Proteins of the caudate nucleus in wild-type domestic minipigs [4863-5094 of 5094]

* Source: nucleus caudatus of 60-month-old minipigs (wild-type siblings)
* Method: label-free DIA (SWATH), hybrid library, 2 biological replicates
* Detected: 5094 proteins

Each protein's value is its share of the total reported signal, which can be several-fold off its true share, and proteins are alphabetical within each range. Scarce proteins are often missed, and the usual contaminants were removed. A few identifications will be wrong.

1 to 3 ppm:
Ankyrin repeat and IBR domain-containing protein 1 (ANKIB1); Armadillo repeat containing X-linked 2 (ARMCX2); Cytosolic arginine sensor for mTORC1 subunit 1 (CASTOR1); C1orf77 protein (CHTOP); Collagen type I alpha 2 chain (COL1A2); Carboxypeptidase B2 (CPB2); Dual specificity phosphatase 14 (DUSP14); bis(5'-adenosyl)-triphosphatase (ENPP4); Ectonucleotide pyrophosphatase/phosphodiesterase family member 5 (ENPP5); Endoplasmic reticulum lectin (ERLEC1); Family with sequence similarity 210 member B (FAM210B); FGFR1 onco partner 2 (FGFR1OP2); Gamma-glutamylaminecyclotransferase (GGACT); Laminin subunit alpha-2 (LAMA2); LIM and cysteine-rich domains protein 1 (LMCD1); PrdX deacylase domain-containing protein 1 (LOC100514282); non-specific serine/threonine protein kinase (MAP4K4); Large ribosomal subunit protein uL14m (MRPL14); Large ribosomal subunit protein mL66 (MRPS18A); NAD-capped RNA hydrolase NUDT12 (NUDT12); Pseudouridylate synthase 1 homolog (PUS1); Solute carrier family 18 member 3 (SLC18A3); Solute carrier family 45 member 2 (SLC45A2); Structural maintenance of chromosomes protein (SMC3); Single-strand-selective monofunctional uracil-DNA glycosylase 1 (SMUG1); Syntaxin-18 (STX18).
Tubby-like protein (TUB); Tyrosine-protein kinase receptor TYRO3 (TYRO3); E3 ubiquitin-protein ligase (UBR1); RING finger protein unkempt homolog (UNK); Zinc finger protein-like 1 (ZFPL1).

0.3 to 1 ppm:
Ig-like domain-containing protein (A0A286ZXI4); A0A287ALB5; Trans-Golgi network integral membrane protein 2 (A0A5G2QCF0); Cholesterol transporter ABCA5 (ABCA5); (Lyso)-N-acylphosphatidylethanolamine lipase (ABHD4); Ankyrin repeat- and BTB/POZ domain-containing protein 3 (ABTB3); Alpha-2A adrenergic receptor (ADRA2A); A-kinase anchor protein 1, mitochondrial (AKAP1); Dol-P-Glc:Glc(2)Man(9)GlcNAc(2)-PP-Dol alpha-1,2-glucosyltransferase (ALG10); Angel homolog 2 (ANGEL2); Beta-2-glycoprotein 1 (APOH); LisH domain-containing protein ARMC9 (ARMC9); Activating signal cointegrator 1 complex subunit 3 (ASCC3); BCL2 associated agonist of cell death (BAD); BCL2 interacting protein 3 like (BNIP3L).
BMP/retinoic acid inducible neural specific 2 (BRINP2); Macrophage-capping protein (CAPG); Caveolae associated protein 2 (CAVIN2); CCM2 scaffold protein (CCM2); Centriole, cilia and spindle associated protein (CCSAP); Tetraspanin (CD151); CDKN2A interacting protein (CDKN2AIP); Chondroadherin-like protein (CHADL); Calcium homeostasis endoplasmic reticulum protein (CHERP); Charged multivesicular body protein 4A (CHMP4A); ATP-dependent clpX-like chaperone, mitochondrial (CLPX); poly(A)-specific ribonuclease (CNOT7); COMM domain-containing protein 1 (COMMD1); Ubiquinone biosynthesis protein COQ4 homolog, mitochondrial (COQ4); Cytochrome c oxidase assembly factor COX14 (COX14).
CUE domain containing 2 (CUEDC2); Cytochrome P450 family 27 subfamily A member 1 (CYP27A1); Cystin 1 (CYS1); Cytohesin 2 (CYTH2); DAB adaptor protein 1 (DAB1); Nucleolar RNA helicase 2 (DDX21); Sphingolipid delta(4)-desaturase DES1 (DEGS1); DnaJ heat shock protein family (Hsp40) member B12 (DNAJB12); DnaJ homolog subfamily C member 10 (DNAJC10); DNL-type zinc finger (DNLZ); Dystrobrevin binding protein 1 (DTNBP1); Ephrin-B1 (EFNB1); Eukaryotic translation initiation factor 4E type 2 (EIF4E2); Ectopic P-granules 5 autophagy tethering factor (EPG5); Endoplasmic reticulum-Golgi intermediate compartment protein (ERGIC2).
Family with sequence similarity 219 member A (FAM219A); FAST kinase domain-containing protein 2, mitochondrial (FASTKD2); Low affinity immunoglobulin gamma Fc region receptor III-A (FCGR3A); F-BAR and double SH3 domains protein 2 (FCHSD2); Tyrosine-protein kinase (FER); Fasciculation and elongation protein zeta 1 (FEZ1); FIG4 phosphoinositide 5-phosphatase (FIG4); Formin-2 (FMN2); FERM domain containing 4A (FRMD4A); Frizzled-3 (FZD3); Ribosome-releasing factor 2, mitochondrial (GFM2); Golgi integral membrane protein 4 (GOLIM4); Golgi transport 1B (GOLT1B); N-alpha-acetyltransferase 80 (HYAL1); Integrin-linked kinase-associated serine/threonine phosphatase 2C (ILKAP).
phosphatidylinositol-3,4-bisphosphate 4-phosphatase (INPP4B); Importin 8 (IPO8); Inter-alpha-trypsin inhibitor heavy chain 5 (ITIH5); Janus kinase and microtubule interacting protein 1 (JAKMIP1); Junction mediating and regulatory protein, p53 cofactor (JMY); Junctophilin (JPH3); Small conductance calcium-activated potassium channel protein 3 (KCNN3); Potassium voltage-gated channel subfamily Q member 5 (KCNQ5); KxDL motif-containing protein 1 (KXD1); Lipid droplet-associated hydrolase (LDAH); Leucine rich repeat and Ig domain containing 3 (LINGO3); R3H domain-containing protein (LOC110258721); Neurobeachin (LRBA); Volume-regulated anion channel subunit LRRC8C (LRRC8C); Leucine-rich repeat serine/threonine-protein kinase 2 (LRRK2).
Leucine rich repeat transmembrane neuronal 2 (LRRTM2); Complex III assembly factor LYRM7 (LYRM7); Mitogen-activated protein kinase kinase kinase kinase (MAP4K5); Nucleotidyltransferase MB21D2 (MB21D2); Membrane bound O-acyltransferase domain containing 2 (MBOAT2); MAM domain-containing glycosylphosphatidylinositol anchor protein 2 (MDGA2); RING-type E3 ubiquitin transferase (MKRN1); MPV17 mitochondrial inner membrane protein like (MPV17L); Large ribosomal subunit protein uL16m (MRPL16); Large ribosomal subunit protein bL20m (MRPL20); Mitochondrial poly(A) polymerase (MTPAP); Peptide chain release factor 1-like, mitochondrial (MTRF1L); MTSS I-BAR domain containing 1 (MTSS1); Alpha-N-acetylglucosaminidase (NAGLU); Negative elongation factor complex member B (NELFB).
Nuclear pore complex protein Nup214 (NUP214); Nuclear pore complex protein Nup50 (NUP50); Noelin-2 isoform 2 (OLFM2); N(6)-L-threonylcarbamoyladenine synthase (OSGEPL1); Protocadherin alpha 13 (PCDHA13); Protocadherin gamma subfamily A, 6 (PCDHGA6); PH domain leucine-rich repeat-containing protein phosphatase 2 (PHLPP2); Phospholipid phosphatase-related protein type 3 (PLPPR3); DNA-directed RNA polymerase II subunit RPB3 (POLR2C); Protein phosphatase 1G (PPM1G); U4/U6 small nuclear ribonucleoprotein Prp4 (PRPF4); Peripherin (PRPH); Protein prenyltransferase alpha subunit repeat containing 1 (PTAR1); PX domain-containing protein kinase-like protein (PXK); RAB3A interacting protein (RAB3IP).
Ran guanine nucleotide release factor (RANGRF); Rap guanine nucleotide exchange factor 6 (RAPGEF6); Retinoic acid receptor responder protein 2 (RARRES2); RAS guanyl-releasing protein 1 (RASGRP1); Splicing factor 45 (RBM17); RNA-binding protein 26 (RBM26); Regulator of chromosome condensation (RCC1); RELT like 2 (RELL2); Ammonium transporter Rh type C (RHCG); Regulator of microtubule dynamics protein 2 (RMDN2); Ribonuclease 4 (RNASE4); Rho-related GTP-binding protein RhoE (RND3); E3 ubiquitin-protein ligase RNF170 (RNF170); Protein scribble homolog (SCRIB); SEC61 translocon subunit alpha 1 (SEC61A1).
O-phosphoseryl-tRNA(Sec) selenium transferase (SEPSECS); Adenosine 3'-phospho 5'-phosphosulfate transporter 1 (SLC35B2); Anion exchange protein (SLC4A2); Anion exchange protein (SLC4A7); Probable RNA polymerase II nuclear localization protein SLC7A6OS (SLC7A6OS); Solute carrier family 9 member B2 (SLC9B2); Solute carrier organic anion transporter family member (SLCO1C1); Solute carrier organic anion transporter family member (SLCO2B1); Mothers against decapentaplegic homolog (SMAD2); SWI/SNF-related matrix-associated actin-dependent regulator of chromatin subfamily E member 1 (SMARCE1); U1 small nuclear ribonucleoprotein C (SNRPC); Sorting nexin 24 (SNX24); Superoxide dismutase [Cu-Zn] (SOD3); sphingosine kinase (SPHK2); 3-oxo-5-alpha-steroid 4-dehydrogenase (SRD5A1).
Serine/arginine repetitive matrix protein 1 (SRRM1); Signal transducer and activator of transcription (stat5B); Serine/threonine-protein kinase 25 (STK25); Transmembrane anterior posterior transformation 1 (TAPT1); TBC1 domain family member 7 (TBC1D7); F-box-like/WD repeat-containing protein TBL1XR1 (TBL1XR1); Telomeric repeat-binding factor 2-interacting protein 1 (TERF2IP); Testis expressed 264, ER-phagy receptor (TEX264); Transforming growth factor-beta-induced protein ig-h3 (TGFBI); Metalloproteinase inhibitor 2 (TIMP2); Talin rod domain-containing protein 1 (TLNRD1); Transmembrane protein 201 (TMEM201); Transmembrane protein 41A (TMEM41A); Tetratricopeptide repeat domain 39C (TTC39C); Tetratricopeptide repeat domain 9B (TTC9B).
ubiquitinyl hydrolase 1 (USP11); ubiquitinyl hydrolase 1 (USP12); Vasodilator-stimulated phosphoprotein (VASP); VPS37B subunit of ESCRT-I (VPS37B); V-set and transmembrane domain-containing protein 2-like protein (VSTM2L); GATOR2 complex protein WDR59 (WDR59); WD repeat domain phosphoinositide-interacting protein 1 (WIPI1); Threonylcarbamoyl-AMP synthase (YRDC); Zinc finger and BTB domain-containing protein 20 (ZBTB20); Palmitoyltransferase (ZDHHC17); Protrudin (ZFYVE27); Zinc finger MYND domain-containing protein 10 (ZMYND10).

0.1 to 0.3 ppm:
40S ribosomal protein S2 (A0A8W4F7Y1); Kynurenine formamidase (AFMID); Autophagy-related protein 13 (ATG13); Transcriptional regulator ATRX (ATRX); BCAR3 adaptor protein, NSP family member (BCAR3); Coiled-coil domain containing 85A (CCDC85A); Cytochrome c oxidase assembly factor 7 (COA7); Dishevelled segment polarity protein 1 (DVL1); Estrogen-induced osteoclastosis regulator 1 (EEIG1); Ephrin-B3 (EFNB3); F-box/WD repeat-containing protein 5 (FBXW5); plus-end-directed kinesin ATPase (KIF1B); LIM domain-containing protein 1 (LIMD1); Midkine (MDK); eEF1A lysine and N-terminal methyltransferase (METTL13); E3 ubiquitin-protein ligase MIB1 (MIB1); Mitochondrial ribosomal protein L57 (MRPL57); 5'-nucleotidase, cytosolic IA (NT5C1A); Nuclear pore complex protein Nup153 (NUP153); Prolyl 3-hydroxylase OGFOD1 (OGFOD1); Protein tyrosine phosphatase domain-containing protein 1 (PTPDC1); Retinol-binding protein 4 (RBP4); Sterile alpha motif domain containing 4B (SAMD4B); Sarcosine dehydrogenase, mitochondrial (SARDH).
Sharpin (SHARPIN); SHC adaptor protein 2 (SHC2); VPS10 domain-containing receptor SorCS3 (SORCS3); Tetraspanin (TSPAN6); Ufm1-specific protease 2 (UFSP2); Serine/threonine-protein kinase ULK3 (ULK3); VPS37C subunit of ESCRT-I (VPS37C); WW domain-containing oxidoreductase (WWOX); Zinc finger CCCH domain-containing protein 4 (ZC3H4).

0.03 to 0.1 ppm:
Enhancer of mRNA-decapping protein 3 (EDC3); Histone H3.3 (H3-3A); Nuclear autoantigenic sperm protein (NASP); Inactive tyrosine-protein kinase PEAK1 (PEAK1); PHD finger protein 6 (PHF6); Tumor necrosis factor receptor superfamily member 21 (TNFRSF21).